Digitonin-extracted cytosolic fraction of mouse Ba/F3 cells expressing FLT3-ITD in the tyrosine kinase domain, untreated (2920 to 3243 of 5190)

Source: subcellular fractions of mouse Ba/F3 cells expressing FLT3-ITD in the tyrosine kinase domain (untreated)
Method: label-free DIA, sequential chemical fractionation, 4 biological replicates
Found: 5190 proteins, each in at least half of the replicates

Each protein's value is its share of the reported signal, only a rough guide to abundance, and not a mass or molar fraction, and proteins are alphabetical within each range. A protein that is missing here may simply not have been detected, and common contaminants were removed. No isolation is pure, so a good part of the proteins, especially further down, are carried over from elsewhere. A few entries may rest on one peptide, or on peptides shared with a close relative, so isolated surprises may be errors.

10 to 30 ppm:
Acadl: known location: mitochondrion; Acsf2: known location: mitochondrion; Adat1; Akr1b10; Akt2: known location: cytoplasm and nucleus; Alkbh6: known location: cytoplasm and nucleus; Ammecr1: known location: nucleus; Anapc7: known location: cytoplasm and cytoskeleton; Ankhd1; Ankle2: known location: endoplasmic reticulum.
Arfgap3: known location: cytoplasm and Golgi; Arhgap15: known location: cytoplasm and membrane; Arpc1a: known location: cytoplasm and cytoskeleton; Asap1: known location: cytoplasm and membrane; Ass1: known location: cytoplasm and cytosol; Atg5: known location: cytoplasm and preautophagosomal structure membrane; Atp6v0a1: known location: cytoplasmic vesicle and clathrin-coated vesicle membrane; Atp6v0d1: known location: membrane and lysosome; AW551984; Bag4: known location: cytoplasm.
Baz2b: known location: nucleus; Bin3: known location: cytoplasm and cytoskeleton; Bnip3: known location: mitochondrion; Brd4: known location: nucleus and chromosome; Brip1: known location: nucleus and cytoplasm; Ccdc43; Ccnb2; Ccnt1: known location: nucleus; Cdc40: known location: nucleus; Cdc45: known location: nucleus.
Cdca8: known location: nucleus and nucleolus; Cdk17; Cdkn1b: known location: nucleus and cytoplasm; Cdkn2aipnl; Cfap298: known location: cytoplasm and cytoskeleton; Chac2: known location: cytoplasm and cytosol; Chaf1b: known location: nucleus and cytoplasm; Chmp1b2: known location: cytoplasm and cytosol; Chmp6: known location: endomembrane system and endosome membrane; Chn2: known location: membrane.
Chp1: known location: nucleus and cytoplasm; Ciao2a: known location: cytoplasm; Clasp1: known location: cytoplasm and cytoskeleton; Clp1: known location: nucleus; Cnnm3: known location: cell membrane; Cnot11: known location: cytoplasm and nucleus; Cnot4: known location: cytoplasm and nucleus; Cog1: known location: Golgi; Cog3: known location: Golgi; Commd4: known location: cytoplasm and nucleus.
Commd6: known location: nucleus and cytoplasm; Creld2: known location: endoplasmic reticulum; Crtc2: known location: cytoplasm and nucleus; Cwf19l2; D17Wsu92e; Dars2: known location: mitochondrion; Daxx: known location: cytoplasm and nucleus; Ddx27: known location: nucleus and nucleolus; Ddx56: known location: nucleus and nucleolus; Dennd4b: known location: Golgi.
Dgcr8: known location: nucleus and nucleolus; Diaph2; Dmxl2: known location: cytoplasmic vesicle and secretory vesicle; Dnajb4: known location: cytoplasm and cell membrane; Dnajb9: known location: endoplasmic reticulum; Dnajc24: known location: cytoplasm and cytoskeleton; Dnmbp: known location: cytoplasm and Golgi; Dock11; Dok1: known location: cytoplasm and nucleus; Dpf2: known location: nucleus and cytoplasm.
Dph2; Dph6; Dpp8: known location: cytoplasm; Drosha: known location: nucleus and nucleolus; Dtnbp1: known location: cytoplasm and cytoplasmic vesicle membrane; Eaf1: known location: nucleus and cajal body; Edem2: known location: endoplasmic reticulum; Ehd2: known location: cell membrane and membrane; Eif4e3; Enkd1: known location: cytoplasm and cytoskeleton.
Enpp4: known location: cell membrane; Ensa: known location: cytoplasm; Epb41l2: known location: cytoplasm and cytoskeleton; Ercc4: known location: nucleus and chromosome; Eri3; Esyt2: known location: cell membrane and endoplasmic reticulum; Exoc2: known location: midbody and midbody ring; Exoc8: known location: cytoplasm and perinuclear region; Eya3: known location: cytoplasm and nucleus; Ezh2: known location: nucleus and chromosome.
Faap100: known location: nucleus; Fadd: known location: cytoplasm; Fam118a: known location: membrane; Fam32a: known location: nucleus; Fbln1: known location: secreted and extracellular space; Fbxl8; Fbxo4: known location: cytoplasm; Fbxo6: known location: cytoplasm; Fgfr1op2: known location: cytoplasm; Fignl1: known location: nucleus and cytoplasm.
Fntb; Fra10ac1: known location: nucleus; Ftsj3: known location: nucleus and nucleolus; Fuk; Fv1; Gabarap: known location: cytoplasmic vesicle and autophagosome membrane; Gabarapl2: known location: cytoplasmic vesicle and autophagosome; Gabpb1: known location: nucleus; Gbp7: known location: cytoplasmic vesicle membrane; Gcc2: known location: cytoplasm and Golgi.
Gcnt1: known location: Golgi; Ggnbp2: known location: cytoplasmic vesicle; Gins1: known location: nucleus and chromosome; Gm16286; Gmfg; Gnl3l: known location: nucleus and nucleolus; Golga1: known location: Golgi and cytoplasmic vesicle; Golga3: known location: cytoplasm and Golgi; Gosr2: known location: Golgi and endoplasmic reticulum; Gpalpp1.
Gripap1: known location: early endosome membrane and recycling endosome membrane; Gtf3c4: known location: nucleus; Gtf3c5: known location: nucleus; Haghl; Haus3: known location: cytoplasm and cytoskeleton; Hdac10: known location: cytoplasm and nucleus; Hdac4: known location: nucleus and cytoplasm; Hip1: known location: cytoplasm and nucleus; Hip1r: known location: cytoplasm and perinuclear region; Hmces: known location: chromosome.
Hmg20b: known location: nucleus and chromosome; Hook2: known location: cytoplasm and cytoskeleton; Hpcal1: known location: membrane; Ifi47; Ift140: known location: cytoplasm and cytoskeleton; Ik: known location: nucleus and nucleoplasm; Ikbkb: known location: cytoplasm and nucleus; Il3ra: known location: cell membrane and endomembrane system; Ints14: known location: nucleus; Itch: known location: cell membrane and cytoplasm.
Itgal: known location: cell membrane; Jmjd1c: known location: nucleus; Kdm5c: known location: nucleus; Kif2c: known location: cytoplasm and cytoskeleton; Kin: known location: nucleus and cytoplasm; Kntc1: known location: cytoplasm and nucleus; Lamtor1: known location: lysosome and late endosome membrane; Lbr: known location: nucleus and cytoplasm; Ldb1: known location: nucleus; Letm1: known location: mitochondrion.
Lin7c: known location: cell membrane and basolateral cell membrane; Map1lc3b: known location: cytoplasmic vesicle and autophagosome membrane; Map2k7: known location: nucleus and cytoplasm; Map4k1; Mapk7: known location: cytoplasm and nucleus; Med14: known location: nucleus; Med23: known location: nucleus; Med30: known location: nucleus; Med4: known location: nucleus; Mief1: known location: mitochondrion.
Mlf2: known location: cytoplasm and nucleus; Mogs: known location: endoplasmic reticulum; Morf4l1: known location: nucleus; Msh3; Mtmr12: known location: cytoplasm and sarcoplasmic reticulum; Mtmr9: known location: cytoplasm and cell projection; Myef2: known location: nucleus; Naa16; Nagk; Nck2: known location: cytoplasm and endoplasmic reticulum.
Ncln: known location: endoplasmic reticulum; Ncoa4: known location: cytoplasmic vesicle and autophagosome; Ndc80: known location: nucleus and chromosome; Nelfb: known location: nucleus; Nipbl: known location: nucleus and chromosome; Nol11: known location: nucleus and nucleolus; Nop53: known location: nucleus and nucleolus; Nprl3: known location: lysosome; Nufip1: known location: nucleus; Nup54: known location: nucleus and nuclear pore complex.
Oard1: known location: nucleus and nucleoplasm; Os9: known location: endoplasmic reticulum; Patl1: known location: cytoplasm and p-body; Pcnt: known location: cytoplasm and cytoskeleton; Pdia5: known location: endoplasmic reticulum; Pdpk1: known location: cytoplasm and nucleus; Pds5b: known location: nucleus; Pex19: known location: cytoplasm and peroxisome; Pggt1b; Phkg2.
Phykpl: known location: mitochondrion; Pi4k2a: known location: Golgi and membrane raft; Pi4ka: known location: cytoplasm and cell membrane; Pi4kb: known location: endomembrane system and mitochondrion; Pick1: known location: cytoplasm and perinuclear region; Pik3r1; Pik3r2; Pitrm1: known location: mitochondrion; Plcg1: known location: cell projection and lamellipodium; Plekhf2: known location: early endosome membrane and endoplasmic reticulum.
Plxdc2: known location: membrane; Pold4: known location: nucleus; Pole4: known location: nucleus; Polr2f: known location: nucleus and nucleolus; Pop4: known location: nucleus and nucleolus; Ppp1r10: known location: nucleus and chromosome; Ppp1r18: known location: cytoplasm and cytoskeleton; Ppp4r3b: known location: cytoplasm and cytoskeleton; Prex1: known location: cytoplasm and cytosol; Prmt9: known location: cytoplasm.
Psd4: known location: cell membrane and cell projection; Ptar1; Ptpn1: known location: endoplasmic reticulum; Qrich1: known location: nucleus and cytoplasm; Qtrt1: known location: cytoplasm and mitochondrion; Rab32: known location: mitochondrion and cytoplasmic vesicle; Rab38: known location: cell membrane and cytoplasmic vesicle; Rab8b: known location: cell membrane and cytoplasmic vesicle; Rad21: known location: nucleus and chromosome; Ranbp10: known location: cytoplasm and nucleus.
Rasa3; Rbm25: known location: nucleus and cytoplasm; Rbm26; Rbm7: known location: nucleus and nucleoplasm; Rcn2: known location: endoplasmic reticulum; Rel: known location: nucleus; Reps1: known location: membrane and clathrin-coated pit; Rfc1: known location: nucleus; Rgs19: known location: membrane; Rheb: known location: endomembrane system and lysosome.
Rhoc: known location: cell membrane and cleavage furrow; Rnf220: known location: cytoplasm and nucleus; Rpl7l1; Rps19bp1: known location: nucleus and nucleolus; Rras2: known location: cell membrane and Golgi; Rrs1: known location: nucleus and nucleolus; Safb: known location: nucleus; Sapcd2: known location: cytoplasm and nucleus; Satb2: known location: nucleus; Scoc: known location: Golgi and cytoplasm.
Selenof: known location: endoplasmic reticulum; Sell: known location: cell membrane; Serf2; Setd1a: known location: nucleus and chromosome; Setd3: known location: cytoplasm and nucleus; Setdb1: known location: nucleus and chromosome; Sh3glb1: known location: cytoplasm and Golgi; Shpk: known location: cytoplasm; Sirt2: known location: nucleus and cytoplasm; Slc7a6os: known location: cytoplasm and nucleus.
Smad2: known location: cytoplasm and nucleus; Smarcal1: known location: nucleus; Smyd2: known location: cytoplasm and cytosol; Snx27: known location: early endosome membrane and cytoplasm; Snx4: known location: early endosome and early endosome membrane; Spast: known location: membrane and endoplasmic reticulum; Specc1l: known location: cytoplasm and cytoskeleton; Spen: known location: nucleus; Spta1: known location: cytoplasm and cytoskeleton; Sptbn2.
Sqstm1: known location: cytoplasmic vesicle and autophagosome; Srsf4: known location: nucleus; Stk25: known location: cytoplasm and Golgi; Supt7l: known location: nucleus; Surf4: known location: endoplasmic reticulum and Golgi; Syap1: known location: cytoplasm and perinuclear region; Syne1: known location: nucleus and cytoplasm; Synj1: known location: cytoplasm and perinuclear region; Tada1: known location: nucleus; Taf10: known location: nucleus.
Tagln3; Tbc1d10b: known location: cytoplasm; Tbc1d2b: known location: early endosome; Tbc1d4: known location: cytoplasm; Tbc1d5: known location: endosome membrane and cytoplasmic vesicle; Tbpl1: known location: cytoplasm and nucleus; Tdp1: known location: nucleus and cytoplasm; Tdrd3: known location: cytoplasm and nucleus; Tia1: known location: nucleus and cytoplasm; Tm7sf3: known location: cell membrane.
Tmsb4x: known location: cytoplasm and cytoskeleton; Top3b; Topbp1: known location: nucleus and chromosome; Tpm2: known location: cytoplasm and cytoskeleton; Tpx2: known location: nucleus and cytoplasm; Traf6: known location: cytoplasm and cell cortex; Trappc2l: known location: cytoplasm and perinuclear region; Trappc5: known location: Golgi and endoplasmic reticulum; Trappc6a: known location: Golgi and endoplasmic reticulum; Tsen15: known location: nucleus and nucleolus.
Ttc37; Tubgcp3: known location: cytoplasm and cytoskeleton; Tubgcp4: known location: cytoplasm and cytoskeleton; Tut7: known location: cytoplasm; Txlna; Txndc9: known location: cytoplasm and nucleus; Txnl4a: known location: nucleus; Uba7: known location: cytoplasm and nucleus; Ubl3: known location: cell membrane; Uimc1: known location: nucleus.
Usp11: known location: nucleus and cytoplasm; Usp28: known location: nucleus and nucleoplasm; Usp32: known location: Golgi; Usp45: known location: photoreceptor inner segment and cytoplasm; Usp8: known location: cytoplasm and nucleus; Vamp7: known location: cytoplasmic vesicle and secretory vesicle membrane; Vps51: known location: Golgi and recycling endosome; Vti1a: known location: Golgi; Washc3: known location: early endosome; Washc5: known location: cytoplasm and cytosol.
Wbp2: known location: cytoplasm and nucleus; Wdr6: known location: cytoplasm; Wfs1: known location: endoplasmic reticulum and cytoplasmic vesicle; Wipi2: known location: preautophagosomal structure membrane; Wwp2: known location: nucleus; Xpo6: known location: nucleus and cytoplasm; Yeats4: known location: nucleus; Zc3h11a: known location: nucleus; Zfand6: known location: cytoplasm; Zfc3h1.
Znf830: known location: nucleus and chromosome; Znhit2; Znhit3: known location: cytoplasm and nucleus; Zwilch: known location: chromosome and centromere.